**RPL17B, Large ribosomal subunit protein uL22y in Arabidopsis thaliana [P51413]**

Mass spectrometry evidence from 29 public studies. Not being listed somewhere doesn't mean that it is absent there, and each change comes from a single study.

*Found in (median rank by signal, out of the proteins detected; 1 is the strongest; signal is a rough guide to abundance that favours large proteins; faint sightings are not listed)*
• dry seed | rank 180 of 2800 (1 study)
• cell suspension culture | rank 270 of 4800 (1 study)
• whole plant | rank 300 of 4600 (3 studies, 150 to 1100)
• seedling (Arabidopsis thaliana with Actinacidiphila bryophytorum) | rank 280 of 2400 (1 study)
• seedling | rank 380 of 3900 (8 studies, middle half 230 to 590)
• seedling (Arabidopsis thaliana with Actinacidiphila cocklensis) | rank 330 of 2400 (1 study)
• root | rank 620 of 3700 (2 studies, 360 to 890)
• mature pollen | rank 630 of 3700 (1 study)
• seed | rank 950 of 7800 (1 study)
• shoot | rank 670 of 3800 (2 studies, 350 to 1000)
• leaf | rank 1400 of 2500 (2 studies, 200 to 2500)

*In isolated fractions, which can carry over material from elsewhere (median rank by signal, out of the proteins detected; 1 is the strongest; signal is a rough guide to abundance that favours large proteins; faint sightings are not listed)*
• root, plasma membrane | rank 180 of 4800 (1 study)
• inflorescence, nuclei-enriched extract | rank 290 of 3200 (1 study)
• cultured cells, clathrin-coated vesicles | rank 310 of 3400 (1 study)
• chloroplasts | rank 390 of 3700 (1 study)
• leaf, cell wall | rank 460 of 2300 (1 study)
• leaf, membranes | rank 550 of 2600 (1 study)
• cotyledon, soluble fraction | rank 490 of 1800 (1 study)

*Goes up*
• leaves of hydroponically grown Arabidopsis thaliana plants carrying dexamethasone-inducible Agrobacterium ipt (DEX:IPT) | cold (5 °C, 7 days) at low light vs 20 °C at standard light, both with dexamethasone | 5.3x

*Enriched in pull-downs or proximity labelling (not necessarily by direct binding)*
• immunoprecipitates from total extracts of Arabidopsis thaliana seedlings | RPL18 pull-down vs Col-0 control | quantified only in RPL18 IP (n=2)
• immunoprecipitates from mitochondria-enriched fractions of Arabidopsis thaliana seedlings | RPL18 pull-down vs Col-0 control | quantified only in RPL18 IP (n=2)